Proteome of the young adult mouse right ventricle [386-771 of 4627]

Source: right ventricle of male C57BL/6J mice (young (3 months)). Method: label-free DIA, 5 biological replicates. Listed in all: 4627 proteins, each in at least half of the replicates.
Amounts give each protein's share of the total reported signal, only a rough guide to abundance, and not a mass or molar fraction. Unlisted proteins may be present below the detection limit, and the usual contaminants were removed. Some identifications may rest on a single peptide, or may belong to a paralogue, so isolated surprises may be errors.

Rank	Gene name	Protein name	Abundance (ppm)	Seen in
386	Plin4	Perilipin-4	220	5/5
387	Lum	Lumican	220	5/5
388	Rps16	Small ribosomal subunit protein uS9	210	5/5
389	Ak4	Adenylate kinase 4, mitochondrial	210	5/5
390	Afg3l2	Mitochondrial inner membrane m-AAA protease component AFG3L2	210	5/5
391	Micos13	MICOS complex subunit MIC13	210	5/5
392	Acyp2	Acylphosphatase-2	210	5/5
393	Pcbp1	Poly(rC)-binding protein 1	210	5/5
394	Ttr	Transthyretin	210	5/5
395	Atp1a2	Sodium/potassium-transporting ATPase subunit alpha-2	210	5/5
396	Me3	NADP-dependent malic enzyme, mitochondrial	210	5/5
397	Pkp2	Plakophilin-2	210	5/5
398	Sgcg	Gamma-sarcoglycan	210	5/5
399	Rpl23	Large ribosomal subunit protein uL14	210	5/5
400	Rab11b	Ras-related protein Rab-11B	210	5/5
401	Ablim1	Actin-binding LIM protein 1	210	5/5
402	Elob	Elongin-B	210	5/5
403	Oat	Ornithine aminotransferase, mitochondrial	210	5/5
404	Sorbs1	Sorbin and SH3 domain-containing protein 1	200	5/5
405	Ran	GTP-binding nuclear protein Ran	200	5/5
406	Iars2	Isoleucine--tRNA ligase, mitochondrial	200	5/5
407	Park7	Parkinson disease protein 7 homolog	200	5/5
408	Ehd2	EH domain-containing protein 2	200	5/5
409	Nexn	Nexilin	200	5/5
410	Rplp0	Large ribosomal subunit protein uL10	200	5/5
411	Hspb7	Heat shock protein beta-7	200	5/5
412	Gdi2	Rab GDP dissociation inhibitor beta	200	5/5
413	Serpinc1	Antithrombin-III	200	5/5
414	Anp32a	Acidic leucine-rich nuclear phosphoprotein 32 family member A	190	5/5
415	Actn4	Alpha-actinin-4	190	5/5
416	Tagln2	Transgelin-2	190	5/5
417	H2az1/H2az2	Histone H2A.Z	190	5/5
418	Rps12	Small ribosomal subunit protein eS12	190	5/5
419	Ssbp1	Single-stranded DNA-binding protein, mitochondrial	190	5/5
420	Pdk1	[Pyruvate dehydrogenase (acetyl-transferring)] kinase isozyme 1, mitochondrial	190	5/5
421	Rpl36	Large ribosomal subunit protein eL36	190	5/5
422	Obscn	Obscurin	190	5/5
423	Mlycd	Malonyl-CoA decarboxylase, mitochondrial	190	5/5
424	Mmut	Methylmalonyl-CoA mutase, mitochondrial	190	5/5
425	Hpx	Hemopexin	190	5/5
426	Ppib	Peptidyl-prolyl cis-trans isomerase B	190	5/5
427	Rps19	Small ribosomal subunit protein eS19	180	5/5
428	Prxl2b	Prostamide/prostaglandin F synthase	180	5/5
429	Ywhah	14-3-3 protein eta	180	5/5
430	Hnrnpk	Heterogeneous nuclear ribonucleoprotein K	180	5/5
431	Col15a1	Collagen alpha-1(XV) chain	180	5/5
432	Rpl35	Large ribosomal subunit protein uL29	180	5/5
433	Col1a2	Collagen alpha-2(I) chain	180	5/5
434	Rpl13a	Large ribosomal subunit protein uL13	180	5/5
435	Itgb1	Integrin beta-1	180	5/5
436	Lgals1	Galectin-1	180	5/5
437	Tcap	Telethonin	180	5/5
438	Eif4a2	Eukaryotic initiation factor 4A-II	180	5/5
439	Ces1d	Carboxylesterase 1D	180	5/5
440	Srsf3	Serine/arginine-rich splicing factor 3	180	5/5
441	Trap1	Heat shock protein 75 kDa, mitochondrial	170	5/5
442	Myl9	Myosin regulatory light polypeptide 9	170	5/5
443	Pdpr	Pyruvate dehydrogenase phosphatase regulatory subunit, mitochondrial	170	5/5
444	Rpl9	Large ribosomal subunit protein uL6	170	5/5
445	Hspa4	Heat shock 70 kDa protein 4	170	5/5
446	Ehd1	EH domain-containing protein 1	170	5/5
447	Canx	Calnexin	170	5/5
448	Dcn	Decorin	170	5/5
449	Grpel1	GrpE protein homolog 1, mitochondrial	170	5/5
450	Endog	Endonuclease G, mitochondrial	170	5/5
451	Acad8	Isobutyryl-CoA dehydrogenase, mitochondrial	170	5/5
452	Cox5a	Cytochrome c oxidase subunit 5A, mitochondrial	170	5/5
453	Opa1	Dynamin-like GTPase OPA1, mitochondrial	170	5/5
454	Ube2v1	Ubiquitin-conjugating enzyme E2 variant 1	170	5/5
455	Eef1b	Elongation factor 1-beta	170	5/5
456	Ndufb10	NADH dehydrogenase [ubiquinone] 1 beta subcomplex subunit 10	170	5/5
457	Opa3	Optic atrophy 3 protein homolog	170	5/5
458	Ces1c	Carboxylesterase 1C	170	5/5
459	Ptgr2	Prostaglandin reductase 2	160	5/5
460	Ppp1ca	Serine/threonine-protein phosphatase PP1-alpha catalytic subunit	160	5/5
461	Fxyd1	Phospholemman	160	5/5
462	Psmc1	26S proteasome regulatory subunit 4	160	5/5
463	Sgcb	Beta-sarcoglycan	160	5/5
464	Snta1	Alpha-1-syntrophin	160	5/5
465	Aldh4a1	Delta-1-pyrroline-5-carboxylate dehydrogenase, mitochondrial	160	5/5
466	Tubb5	Tubulin beta-5 chain	160	5/5
467	Adh5	Alcohol dehydrogenase class-3	160	5/5
468	Ddx3x	ATP-dependent RNA helicase DDX3X	160	5/5
469	Ctnna1	Catenin alpha-1	160	5/5
470	Atad1	Outer mitochondrial transmembrane helix translocase	160	5/5
471	Rps3	Small ribosomal subunit protein uS3	160	5/5
472	Rpl10a	Large ribosomal subunit protein uL1	160	5/5
473	Coq6	Ubiquinone biosynthesis monooxygenase COQ6, mitochondrial	160	5/5
474	Pgam1	Phosphoglycerate mutase 1	160	5/5
475	Rps2	Small ribosomal subunit protein uS5	160	5/5
476	Paics	Bifunctional phosphoribosylaminoimidazole carboxylase/phosphoribosylaminoimidazole succinocarboxamide synthetase	160	5/5
477	Rpl7a	Large ribosomal subunit protein eL8	160	5/5
478	Isoc2a	Isochorismatase domain-containing protein 2A	150	5/5
479	Cyb5b	Cytochrome b5 type B	150	5/5
480	Acot7	Cytosolic acyl coenzyme A thioester hydrolase	150	5/5
481	Mcee	Methylmalonyl-CoA epimerase, mitochondrial	150	5/5
482	Dpysl2	Dihydropyrimidinase-related protein 2	150	5/5
483	Psma1	Proteasome subunit alpha type-1	150	5/5
484	Uba1	Ubiquitin-like modifier-activating enzyme 1	150	5/5
485	Rab5c	Ras-related protein Rab-5C	150	5/5
486	Sspn	Sarcospan	150	5/5
487	Hdhd2	Haloacid dehalogenase-like hydrolase domain-containing protein 2	150	5/5
488	Fam210a	Protein FAM210A	150	5/5
489	Otub1	Ubiquitin thioesterase OTUB1	150	5/5
490	Rpl30	Large ribosomal subunit protein eL30	150	5/5
491	Gcdh	Glutaryl-CoA dehydrogenase, mitochondrial	150	5/5
492	Ndufc2	NADH dehydrogenase [ubiquinone] 1 subunit C2	150	5/5
493	Dmd	Dystrophin	150	5/5
494	Rps13	Small ribosomal subunit protein uS15	150	5/5
495	Letm1	Mitochondrial proton/calcium exchanger protein	150	5/5
496	Ddx5	Probable ATP-dependent RNA helicase DDX5	150	5/5
497	Rhoa	Transforming protein RhoA	150	5/5
498	Cdh13	Cadherin-13	150	5/5
499	Cdh2	Cadherin-2	150	5/5
500	Nampt	Nicotinamide phosphoribosyltransferase	140	5/5
501	Ywhab	14-3-3 protein beta/alpha	140	5/5
502	Glod4	Glyoxalase domain-containing protein 4	140	5/5
503	Taldo1	Transaldolase	140	5/5
504	Col1a1	Collagen alpha-1(I) chain	140	5/5
505	Idh1	Isocitrate dehydrogenase [NADP] cytoplasmic	140	5/5
506	Cdc42	Cell division control protein 42 homolog	140	5/5
507	Tmem126a	Transmembrane protein 126A	140	5/5
508	Pgm5	Phosphoglucomutase-like protein 5	140	5/5
509	Ndufa2	NADH dehydrogenase [ubiquinone] 1 alpha subcomplex subunit 2	140	5/5
510	Sqor	Sulfide:quinone oxidoreductase, mitochondrial	140	5/5
511	Psme1	Proteasome activator complex subunit 1	140	5/5
512	Tmod1	Tropomodulin-1	140	5/5
513	Fga	Fibrinogen alpha chain	140	5/5
514	Rab18	Ras-related protein Rab-18	140	5/5
515	Slc25a42	Mitochondrial coenzyme A transporter SLC25A42	140	5/5
516	Pcmt1	Protein-L-isoaspartate(D-aspartate) O-methyltransferase	140	5/5
517	Abracl	Costars family protein ABRACL	140	5/5
518	Serpina3k	Serine protease inhibitor A3K	140	5/5
519	Hspb8	Heat shock protein beta-8	140	5/5
520	Psmb2	Proteasome subunit beta type-2	140	5/5
521	Rps8	Small ribosomal subunit protein eS8	140	5/5
522	Ndufa8	NADH dehydrogenase [ubiquinone] 1 alpha subcomplex subunit 8	140	5/5
523	Timm44	Mitochondrial import inner membrane translocase subunit TIM44	140	5/5
524	Gpd1l	Glycerol-3-phosphate dehydrogenase 1-like protein	140	5/5
525	Ube2d3/Ube2d2/Ube2d2b	Ubiquitin-conjugating enzyme E2 D3	130	5/5
526	Rps25	Small ribosomal subunit protein eS25	130	5/5
527	Cct3	T-complex protein 1 subunit gamma	130	5/5
528	Lypla1	Acyl-protein thioesterase 1	130	5/5
529	Hsd17b4	Peroxisomal multifunctional enzyme type 2	130	5/5
530	Timm9	Mitochondrial import inner membrane translocase subunit Tim9	130	5/5
531	Bgn	Biglycan	130	5/5
532	Hsp90aa1	Heat shock protein HSP 90-alpha	130	5/5
533	Cct8	T-complex protein 1 subunit theta	130	5/5
534	Ahcy	Adenosylhomocysteinase	130	5/5
535	Txlnb	Beta-taxilin	130	5/5
536	Rpl34	Large ribosomal subunit protein eL34	130	5/5
537	Slc25a31	ADP/ATP translocase 4	130	5/5
538	Pcbp2	Poly(rC)-binding protein 2	130	5/5
539	Abcb8	Mitochondrial potassium channel ATP-binding subunit	130	5/5
540	Tuba8	Tubulin alpha-8 chain	130	5/5
541	Nqo2	Ribosyldihydronicotinamide dehydrogenase [quinone]	130	5/5
542	Sgca	Alpha-sarcoglycan	130	5/5
543	Rpl10l/Rpl10	Large ribosomal subunit protein uL16-like	130	5/5
544	Cand2	Cullin-associated NEDD8-dissociated protein 2	130	5/5
545	Ndufb2	NADH dehydrogenase [ubiquinone] 1 beta subcomplex subunit 2, mitochondrial	130	5/5
546	Sgcd	Delta-sarcoglycan	130	5/5
547	Arpc3	Actin-related protein 2/3 complex subunit 3	130	5/5
548	St13	Hsc70-interacting protein	130	5/5
549	Psmb6	Proteasome subunit beta type-6	130	5/5
550	Ube2n	Ubiquitin-conjugating enzyme E2 N	130	5/5
551	Serpina1b	Alpha-1-antitrypsin 1-2	130	5/5
552	Pzp	Pregnancy zone protein	130	5/5
553	Cct2	T-complex protein 1 subunit beta	130	5/5
554	Gys1	Glycogen [starch] synthase, muscle	130	5/5
555	Tns1	Tensin-1	130	5/5
556	H1-2/H1-3	Histone H1.2	130	5/5
557	Stip1	Stress-induced-phosphoprotein 1	130	5/5
558	Ociad1	OCIA domain-containing protein 1	130	5/5
559	Tango2	Transport and Golgi organization 2 homolog	120	5/5
560	Gpx3	Glutathione peroxidase 3	120	5/5
561	Pura	Transcriptional activator protein Pur-alpha	120	5/5
562	Rab7a	Ras-related protein Rab-7a	120	5/5
563	Lman2	Vesicular integral-membrane protein VIP36	120	5/5
564	Lnpep	Leucyl-cystinyl aminopeptidase	120	5/5
565	Rpl17	Large ribosomal subunit protein uL22	120	5/5
566	Dnpep	Aspartyl aminopeptidase	120	5/5
567	Gsn	Gelsolin	120	5/5
568	Ube2m	NEDD8-conjugating enzyme Ubc12	120	5/5
569	Ndufaf3	NADH dehydrogenase [ubiquinone] 1 alpha subcomplex assembly factor 3	120	5/5
570	Atad3a	ATPase family AAA domain-containing protein 3A	120	5/5
571	Rab1a	Ras-related protein Rab-1A	120	5/5
572	Lims1	LIM and senescent cell antigen-like-containing domain protein 1	120	5/5
573	Mtch1	Mitochondrial carrier homolog 1	120	5/5
574	Cbr4	3-oxoacyl-[acyl-carrier-protein] reductase	120	5/5
575	Actr2	Actin-related protein 2	120	5/5
576	Coq5	2-methoxy-6-polyprenyl-1,4-benzoquinol methylase, mitochondrial	120	5/5
577	Arpc4	Actin-related protein 2/3 complex subunit 4	120	5/5
578	Gnb1	Guanine nucleotide-binding protein G(I)/G(S)/G(T) subunit beta-1	120	5/5
579	Cisd3	CDGSH iron-sulfur domain-containing protein 3, mitochondrial	120	5/5
580	Rpl15	Large ribosomal subunit protein eL15	120	5/5
581	Gfm1	Elongation factor G, mitochondrial	120	5/5
582	Snrpe	Small nuclear ribonucleoprotein E	120	5/5
583	Uri1	Unconventional prefoldin RPB5 interactor	120	5/5
584	Cluh	Clustered mitochondria protein homolog	120	5/5
585	Timm10	Mitochondrial import inner membrane translocase subunit Tim10	120	5/5
586	Ptgr3	Prostaglandin reductase-3	120	5/5
587	Acsl6	Long-chain-fatty-acid--CoA ligase 6	120	5/5
588	Rpsa	Small ribosomal subunit protein uS2	120	5/5
589	Plpbp	Pyridoxal phosphate homeostasis protein	120	5/5
590	Pa2g4	Proliferation-associated protein 2G4	120	5/5
591	Gstm5	Glutathione S-transferase Mu 5	120	5/5
592	Ak3	GTP:AMP phosphotransferase AK3, mitochondrial	120	5/5
593	Art3	Ecto-ADP-ribosyltransferase 3	120	5/5
594	Ddt	D-dopachrome decarboxylase	120	5/5
595	Psma6	Proteasome subunit alpha type-6	110	5/5
596	Cavin4	Caveolae-associated protein 4	110	5/5
597	Rps17	Small ribosomal subunit protein eS17	110	5/5
598	Myh11	Myosin-11	110	5/5
599	Cct7	T-complex protein 1 subunit eta	110	5/5
600	Bzw2	eIF5-mimic protein 1	110	5/5
601	Pgp	Glycerol-3-phosphate phosphatase	110	5/5
602	Fahd2a	Oxaloacetate tautomerase Fahd2a, mitochondrial	110	5/5
603	Kars1	Lysine--tRNA ligase	110	5/5
604	Iba57	Iron-sulfur cluster assembly factor IBA57, mitochondrial	110	5/5
605	Pacsin2	Protein kinase C and casein kinase substrate in neurons protein 2	110	5/5
606	Isca2	Iron-sulfur cluster assembly 2 homolog, mitochondrial	110	5/5
607	Tfam	Transcription factor A, mitochondrial	110	5/5
608	Pmpca	Mitochondrial-processing peptidase subunit alpha	110	5/5
609	Srsf1	Serine/arginine-rich splicing factor 1	110	5/5
610	Agpat3	1-acyl-sn-glycerol-3-phosphate acyltransferase gamma	110	5/5
611	Myl6b	Myosin light chain 6B	110	5/5
612	Serpinb6	Serpin B6	110	5/5
613	Prkar1a	cAMP-dependent protein kinase type I-alpha regulatory subunit	110	5/5
614	Nedd8	Ubiquitin-like protein NEDD8	110	5/5
615	Arl6ip5	PRA1 family protein 3	110	4/5
616	Gnas	Guanine nucleotide-binding protein G(s) subunit alpha isoforms XLas	110	5/5
617	Npepps	Puromycin-sensitive aminopeptidase	110	5/5
618	Ube2l3	Ubiquitin-conjugating enzyme E2 L3	110	5/5
619	Slc8a1	Sodium/calcium exchanger 1	110	5/5
620	Prkar2a	cAMP-dependent protein kinase type II-alpha regulatory subunit	110	5/5
621	Ppif	Peptidyl-prolyl cis-trans isomerase F, mitochondrial	110	5/5
622	Q8VE95	UPF0598 protein C8orf82 homolog	110	5/5
623	Coa3	Cytochrome c oxidase assembly factor 3 homolog, mitochondrial	110	5/5
624	Camk2d	Calcium/calmodulin-dependent protein kinase type II subunit delta	110	5/5
625	Psma4	Proteasome subunit alpha type-4	110	5/5
626	Myh9	Myosin-9	110	5/5
627	Hp1bp3	Heterochromatin protein 1-binding protein 3	110	5/5
628	Pgls	6-phosphogluconolactonase	110	5/5
629	Clic4	Chloride intracellular channel protein 4	110	5/5
630	Arhgdia	Rho GDP-dissociation inhibitor 1	110	5/5
631	Hspa12b	Heat shock 70 kDa protein 12B	110	5/5
632	Echdc2	Enoyl-CoA hydratase domain-containing protein 2, mitochondrial	110	5/5
633	Vapb	Vesicle-associated membrane protein-associated protein B	110	5/5
634	C3	Complement C3	110	5/5
635	Isoc1	Isochorismatase domain-containing protein 1	110	5/5
636	Tagln	Transgelin	110	5/5
637	Ndufb6	NADH dehydrogenase [ubiquinone] 1 beta subcomplex subunit 6	110	5/5
638	Syncrip	Heterogeneous nuclear ribonucleoprotein Q	110	5/5
639	H1-0	Histone H1.0	110	5/5
640	Ddx39b	Spliceosome RNA helicase Ddx39b	110	5/5
641	Klhl41	Kelch-like protein 41	110	5/5
642	Dhdh	Trans-1,2-dihydrobenzene-1,2-diol dehydrogenase	100	5/5
643	Apip	Methylthioribulose-1-phosphate dehydratase	100	5/5
644	Gnai2	Guanine nucleotide-binding protein G(i) subunit alpha-2	100	5/5
645	Gstz1	Maleylacetoacetate isomerase	100	5/5
646	Gpd1	Glycerol-3-phosphate dehydrogenase [NAD(+)], cytoplasmic	100	5/5
647	Slmap	Sarcolemmal membrane-associated protein	100	5/5
648	Nfs1	Cysteine desulfurase	100	5/5
649	Rps28	Small ribosomal subunit protein eS28	100	5/5
650	Acox1	Peroxisomal acyl-coenzyme A oxidase 1	100	5/5
651	Myo1c	Unconventional myosin-Ic	100	5/5
652	Cat	Catalase	100	5/5
653	Timm8a1	Mitochondrial import inner membrane translocase subunit Tim8 A	100	5/5
654	Adsl	Adenylosuccinate lyase	100	5/5
655	Actr3	Actin-related protein 3	100	5/5
656	Glrx3	Glutaredoxin-3	100	5/5
657	Myadm	Myeloid-associated differentiation marker	100	5/5
658	Mylk3	Myosin light chain kinase 3	100	5/5
659	Psmc4	26S proteasome regulatory subunit 6B	100	5/5
660	Dglucy	D-glutamate cyclase, mitochondrial	100	5/5
661	Nqo1	NAD(P)H dehydrogenase [quinone] 1	100	5/5
662	Ppp1cb	Serine/threonine-protein phosphatase PP1-beta catalytic subunit	100	5/5
663	Dpep1	Dipeptidase 1	100	5/5
664	Ctsb	Cathepsin B	100	5/5
665	Msra	Mitochondrial peptide methionine sulfoxide reductase	100	5/5
666	Tcp1	T-complex protein 1 subunit alpha	99	5/5
667	Itga7	Integrin alpha-7	98	5/5
668	Dync1h1	Cytoplasmic dynein 1 heavy chain 1	98	5/5
669	Capns1	Calpain small subunit 1	97	5/5
670	Myl4	Myosin light chain 4	97	5/5
671	Bcl2l13	Bcl-2-like protein 13	96	5/5
672	Tln2	Talin-2	96	5/5
673	Unc45b	Protein unc-45 homolog B	95	5/5
674	Eif4e	Eukaryotic translation initiation factor 4E	95	5/5
675	Nfu1	NFU1 iron-sulfur cluster scaffold homolog, mitochondrial	94	5/5
676	Rras	Ras-related protein R-Ras	94	5/5
677	Gpt	Alanine aminotransferase 1	94	5/5
678	Slc27a1	Long-chain fatty acid transport protein 1	94	5/5
679	Vps35	Vacuolar protein sorting-associated protein 35	94	5/5
680	Hnrnpu	Heterogeneous nuclear ribonucleoprotein U	94	5/5
681	Arpc5l	Actin-related protein 2/3 complex subunit 5-like protein	93	5/5
682	Rpl21	Large ribosomal subunit protein eL21	93	5/5
683	Ola1	Obg-like ATPase 1	93	5/5
684	Rtcb	RNA-splicing ligase RtcB homolog	93	5/5
685	Ndufaf4	NADH dehydrogenase [ubiquinone] 1 alpha subcomplex assembly factor 4	93	5/5
686	Rmdn1	Regulator of microtubule dynamics protein 1	93	5/5
687	Ghitm	Growth hormone-inducible transmembrane protein	92	5/5
688	Tecrl	Trans-2,3-enoyl-CoA reductase-like	92	5/5
689	Cyb5r3	NADH-cytochrome b5 reductase 3	92	5/5
690	Lap3	Cytosol aminopeptidase	92	5/5
691	Usp5	Ubiquitin carboxyl-terminal hydrolase 5	91	5/5
692	Gdi1	Rab GDP dissociation inhibitor alpha	91	5/5
693	Sod1	Superoxide dismutase [Cu-Zn]	91	5/5
694	Tbca	Tubulin-specific chaperone A	91	5/5
695	Tpm4	Tropomyosin alpha-4 chain	90	5/5
696	Hibadh	3-hydroxyisobutyrate dehydrogenase, mitochondrial	90	5/5
697	Bcam	Basal cell adhesion molecule	90	5/5
698	Rpl29	Large ribosomal subunit protein eL29	90	5/5
699	Dhrs11	Dehydrogenase/reductase SDR family member 11	89	5/5
700	Pitrm1	Presequence protease, mitochondrial	89	5/5
701	Tln1	Talin-1	89	5/5
702	Rps27	Small ribosomal subunit protein eS27	89	5/5
703	Pmpcb	Mitochondrial-processing peptidase subunit beta	89	5/5
704	Ighg2b	Immunoglobulin heavy constant gamma 2B	89	5/5
705	Fxn	Frataxin, mitochondrial	89	5/5
706	Cmpk1	UMP-CMP kinase	88	5/5
707	Naca	Nascent polypeptide-associated complex subunit alpha, muscle-specific form	88	5/5
708	P4hb	Protein disulfide-isomerase	88	5/5
709	Rbpms	RNA-binding protein with multiple splicing	88	5/5
710	Fabp5	Fatty acid-binding protein 5	88	5/5
711	Cox6a2	Cytochrome c oxidase subunit 6A2, mitochondrial	88	5/5
712	Timm8b	Mitochondrial import inner membrane translocase subunit Tim8 B	88	5/5
713	Rps20	Small ribosomal subunit protein uS10	87	5/5
714	Cct6a	T-complex protein 1 subunit zeta	87	5/5
715	Acad11	Acyl-CoA dehydrogenase family member 11	87	5/5
716	Pc	Pyruvate carboxylase, mitochondrial	87	5/5
717	Nutf2	Nuclear transport factor 2	87	5/5
718	Psmb7	Proteasome subunit beta type-7	87	5/5
719	Adhfe1	Hydroxyacid-oxoacid transhydrogenase, mitochondrial	86	5/5
720	Ncl	Nucleolin	86	5/5
721	Acp1	Low molecular weight phosphotyrosine protein phosphatase	86	5/5
722	Mrpl12	Large ribosomal subunit protein bL12m	86	5/5
723	Psmd13	26S proteasome non-ATPase regulatory subunit 13	86	5/5
724	Gpx1	Glutathione peroxidase 1	85	5/5
725	Jph2	Junctophilin-2	85	5/5
726	Eif2s1	Eukaryotic translation initiation factor 2 subunit 1	85	5/5
727	Get3	ATPase GET3	85	5/5
728	Acaa1a	3-ketoacyl-CoA thiolase A, peroxisomal	85	5/5
729	Shmt2	Serine hydroxymethyltransferase, mitochondrial	85	5/5
730	Gstp1/Gstp2	Glutathione S-transferase P 1	85	5/5
731	Naxd	ATP-dependent (S)-NAD(P)H-hydrate dehydratase	84	5/5
732	Ank1	Ankyrin-1	84	5/5
733	Mrpl28	Large ribosomal subunit protein bL28m	84	5/5
734	Arpc2	Actin-related protein 2/3 complex subunit 2	84	5/5
735	Mtx1	Metaxin-1	84	5/5
736	Nmnat3	Nicotinamide/nicotinic acid mononucleotide adenylyltransferase 3	84	5/5
737	Dnaja2	DnaJ homolog subfamily A member 2	84	5/5
738	Rpl8	Large ribosomal subunit protein uL2	84	5/5
739	Anxa7	Annexin A7	84	5/5
740	Cmbl	Carboxymethylenebutenolidase homolog	83	5/5
741	Eml2	Echinoderm microtubule-associated protein-like 2	83	5/5
742	Gart	Trifunctional purine biosynthetic protein adenosine-3	83	5/5
743	Tmpo	Lamina-associated polypeptide 2, isoforms beta/delta/epsilon/gamma	83	5/5
744	Ndufaf7	Protein arginine methyltransferase NDUFAF7, mitochondrial	83	5/5
745	S100a13	Protein S100-A13	83	5/5
746	Fbp2	Fructose-1,6-bisphosphatase isozyme 2	82	5/5
747	Myl12b	Myosin regulatory light chain 12B	82	5/5
748	Fitm1	Fat storage-inducing transmembrane protein 1	82	5/5
749	Fgb	Fibrinogen beta chain	81	5/5
750	Rtn4ip1	NAD(P)H oxidoreductase RTN4IP1, mitochondrial	81	5/5
751	Alad	Delta-aminolevulinic acid dehydratase	81	5/5
752	Kng1	Kininogen-1	81	5/5
753	Ca2	Carbonic anhydrase 2	81	5/5
754	Smyd1	Histone-lysine N-methyltransferase Smyd1	81	5/5
755	Tsfm	Elongation factor Ts, mitochondrial	80	5/5
756	Kyat1	Kynurenine--oxoglutarate transaminase 1	80	5/5
757	Nt5c3a	Cytosolic 5'-nucleotidase 3A	80	5/5
758	Txnl1	Thioredoxin-like protein 1	80	5/5
759	Col6a6	Collagen alpha-6(VI) chain	80	5/5
760	Fkbp4	Peptidyl-prolyl cis-trans isomerase FKBP4	79	5/5
761	Tmem182	Transmembrane protein 182	79	5/5
762	Fundc2	FUN14 domain-containing protein 2	79	5/5
763	Eif3c	Eukaryotic translation initiation factor 3 subunit C	79	5/5
764	Lmnb1	Lamin-B1	78	5/5
765	Cct4	T-complex protein 1 subunit delta	78	5/5
766	Skp1	S-phase kinase-associated protein 1	78	5/5
767	Atpaf2	ATP synthase mitochondrial F1 complex assembly factor 2	78	5/5
768	Eif5a	Eukaryotic translation initiation factor 5A-1	78	5/5
769	Rtn2	Reticulon-2	78	5/5
770	Impa1	Inositol monophosphatase 1	78	5/5
771	Ppid	Peptidyl-prolyl cis-trans isomerase D	78	5/5